Gallus gallus A0A8V0XZ67, Proteasome subunit alpha type-2

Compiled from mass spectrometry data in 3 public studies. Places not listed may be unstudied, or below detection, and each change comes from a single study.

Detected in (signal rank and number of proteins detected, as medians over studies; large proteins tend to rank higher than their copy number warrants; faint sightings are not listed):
• DT40 cells [no. 930 of 4100 (1 study)]
• brain [no. 1300 of 6300 (1 study)]
• liver [no. 1600 of 5300 (1 study)]